Title: NQO2, NAD(P)H dehydrogenase, quinone 2 in Equus caballus

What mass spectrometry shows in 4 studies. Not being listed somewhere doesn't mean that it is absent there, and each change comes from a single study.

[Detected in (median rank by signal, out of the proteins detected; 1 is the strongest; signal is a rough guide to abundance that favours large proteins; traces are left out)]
- endometrium [#910 of 2000 (1 study)]
- right ventricle [#1500 of 4600 (1 study)]
- right atrium [#1400 of 3900 (2 studies, 1200 to 1700)]
- left atrium [#1600 of 3800 (2 studies)]
- left ventricle [#2200 of 4500 (1 study)]
- superficial digital flexor tendon [#2900 of 4600 (1 study)]